## Mus musculus Bin3 – Bridging integrator 3

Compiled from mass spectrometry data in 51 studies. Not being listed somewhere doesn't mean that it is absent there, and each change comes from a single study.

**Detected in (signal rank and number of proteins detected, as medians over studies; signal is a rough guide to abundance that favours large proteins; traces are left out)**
  bone marrow-derived macrophages [#2200 of 7200 (2 studies, 460 to 3900)]
  lung [#2300 of 6400 (4 studies, 1600 to 5200)]
  bone marrow monocytes [#1900 of 4100 (1 study)]
  blood myeloid cells [#2300 of 6000 (1 study)]
  hepatoma cells [#2900 of 8600 (1 study)]
  glomerulus [#2500 of 6300 (1 study)]
  striatum [#3000 of 7800 (1 study)]
  colon epithelial cells [#3000 of 6800 (1 study)]
  pancreas [#3500 of 7900 (1 study)]
  peritoneal macrophages [#3700 of 6800 (1 study)]
  bone marrow inflammatory monocytes [#3700 of 6700 (1 study)]
  NIH-3T3 cells [#3900 of 6800 (1 study)]
  colon [#4500 of 8800 (3 studies, 4400 to 5200)]
  somites [#4200 of 7500 (1 study)]
  intestine [#4300 of 7800 (2 studies, 4300 to 4400)]
  liver sinusoidal endothelial cells [#4000 of 6500 (1 study)]
  anterior presomitic mesoderm [#4400 of 7500 (1 study)]
  primary neurons [#4800 of 9200 (1 study)]
  liver [#4300 of 7200 (12 studies, middle half 3300 to 4800)]
  spleen [#4300 of 7200 (2 studies, 3200 to 5500)]
  colon epithelium (Mus musculus with Citrobacter rodentium) [#4100 of 6300 (1 study)]
  kidney [#5000 of 8700 (2 studies, 4700 to 5300)]
  pelvis [#4200 of 6100 (1 study)]
  large intestine [#4700 of 7300 (1 study)]
  glomeruli [#5400 of 9700 (1 study)]
  forearm bone [#4400 of 6400 (1 study)]
  spinal cord stem cell cultures [#4900 of 7700 (1 study)]
  small intestine [#4700 of 6900 (1 study)]
  brain [#6000 of 11000 (1 study)]
  intestinal epithelial cells [#5000 of 7300 (1 study)]
  stomach [#5100 of 7400 (2 studies, 5000 to 5300)]
  testis [#5600 of 8600 (3 studies, 5300 to 6300)]
  embryonic fibroblasts [#5400 of 7700 (1 study)]
  cortical neurons [#5700 of 8600 (1 study)]

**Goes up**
  LPS and IL-4 (24 h) vs naive, in CD19+ B cells sorted from lymph nodes of adult C57BL/6 mice: 2.1x (n=3)
  anti-IgM + IL-4 (40 h) vs naive, in B cells purified from lymph nodes of adult C57BL/6 mice: 2x (n=3)

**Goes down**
  chronic inflammation vs control, in CD11b-low precursors, in Ly6C-high CD11b-low monocytes (homeostatic osteoclast precursors) sorted from bone marrow of mice: 1.8x (n=4)
  wild-type C. rodentium-attached cells (6 dpi) vs uninfected, in EpCAM+ colonic epithelial cells sorted from distal colon of C57BL/6 mice: 1.6x (n=3)
  CRM12 C. rodentium-attached cells (6 dpi) vs uninfected, in EpCAM+ colonic epithelial cells sorted from distal colon of C57BL/6 mice: 1.5x (n=3)
  CYLD-deficient vs wild-type, day 3 of reprogramming, in mouse embryonic fibroblasts and early iPSC colonies during reprogramming with Yamanaka factors: 1.8x (n=3)
  24 h 2D culture of primary hepatocytes vs whole liver, in primary hepatocytes isolated from liver of adult male C57BL/6NTac mice and 2D-cultured vs liver of adult male C57BL/6NTac mice: 4.1x (n=8)

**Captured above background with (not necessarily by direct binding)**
  Avi-PLEKHS1 pull-down vs untagged control pull-down, Pten wild type, in streptavidin pull-downs from prostate of mice: 2.3x (n=2)